## Cd28 T-cell-specific surface glycoprotein CD28, Mus musculus

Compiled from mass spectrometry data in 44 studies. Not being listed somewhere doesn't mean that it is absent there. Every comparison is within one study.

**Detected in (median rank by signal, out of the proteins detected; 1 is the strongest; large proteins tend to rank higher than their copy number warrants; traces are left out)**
- IMG microglial cells	rank 1100 of 7700 (2 studies)
- Th2 cells	rank 1300 of 7100 (1 study)
- CD4+ T cells	rank 1600 of 7100 (5 studies, 1200 to 3200)
- Th17 cells	rank 1200 of 3100 (1 study)
- BMA3.1A7 cells	rank 2000 of 5500 (1 study)
- thymus	rank 2400 of 7800 (3 studies, 1600 to 2700)
- CD8+ T cells	rank 2600 of 6800 (10 studies, middle half 2300 to 4200)
- activated CD4+ T cells	rank 2200 of 4600 (2 studies, 2000 to 2500)
- lymph node T cells	rank 2800 of 7000 (1 study)
- BV-2 cells	rank 3200 of 7100 (2 studies, 3000 to 3400)
- T cells	rank 3600 of 6800 (2 studies, 3100 to 4000)
- cytotoxic T cells	rank 3700 of 6800 (3 studies, 3400 to 4400)
- activated splenocytes	rank 3300 of 5000 (1 study)
- naive CD4+ T cells	rank 3100 of 4500 (1 study)
- immortalized macrophages	rank 3400 of 4900 (1 study)
- bone marrow-derived macrophages	rank 3900 of 6400 (4 studies, 1500 to 4600)

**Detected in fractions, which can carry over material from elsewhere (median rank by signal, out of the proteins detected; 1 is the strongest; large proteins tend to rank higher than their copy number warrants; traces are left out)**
- T-cell blasts, T-cell immunological synaptosomes	rank 160 of 3300 (1 study)
- cytotoxic T cells, extracellular vesicles	rank 120 of 1500 (1 study)
- T-cell blasts, exosomes	rank 200 of 3100 (1 study)
- induced regulatory T cells, cell surface	rank 360 of 2400 (1 study)
- M1 myeloid leukemia cells, cell surface	rank 210 of 800 (1 study)
- bone marrow, membranes	rank 2600 of 8900 (1 study)

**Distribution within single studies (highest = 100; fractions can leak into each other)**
- thymus 100, spleen 11
- BV-2 cells 100

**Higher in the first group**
- Compound 27 Elovl1 inhibitor (7 days) vs vehicle, in membrane fraction of bone marrow cells from INR leukemic mice co-cultured with bone marrow endothelial cells: 1.8x (n=3)
- CD3/CD28 stimulation for 48 h vs not stimulated, Foxk1 knockout, in CD8+ T cells from wild-type mice: 4.8x (n=4)
- LPS (6 h) vs untreated, in MARCKS knockout cells, in immortalized mouse macrophages with CRISPR MARCKS knockout: 1.7x (n=3)

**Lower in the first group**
- LPS (24 h) vs untreated, in wild type cells, in immortalized adult-derived mouse microglial (IMG) cells: 2.5x (n=3)
- LPS (24 h) vs untreated, in Kdm5b knockout cells, in immortalized adult-derived mouse microglial (IMG) cells: 2.6x (n=3)
- LPS (24 h) vs untreated, in immortalized mouse macrophages (wild type): 2.3x (n=3)
- LPS (24 h) vs untreated, in MARCKS knockout cells, in immortalized mouse macrophages with CRISPR MARCKS knockout: 2.6x (n=3)
- MARCH1 overexpression vs control vector, in cell-surface proteins captured from mouse M1 myeloid leukemia cells: 2.7x (n=5)

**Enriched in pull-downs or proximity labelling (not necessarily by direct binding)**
- lock-HRP conjugate vs unlinked lock and HRP mixture, on pMHC N4 probes, in streptavidin pull-downs of biotin-tagged proteins from OT-1 CD8+ T cells on DNA tension probe surfaces presenting pMHC N4: 3.3x (n=3)

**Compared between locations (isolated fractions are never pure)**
- TIS vs parental cell lysate, in Mus musculus T-cell blasts: 270x higher (n=3)
- exosomes vs parental cell lysate, in Mus musculus T-cell blasts: 180x higher (n=3)
- TIS vs parental cell lysate, in Mus musculus T-cell blasts: 160x higher (n=3)
- exosomes vs parental cell lysate, in Mus musculus T-cell blasts: 130x higher (n=3)
- thymus vs spleen, in Mus musculus: 7.5x higher (n=3)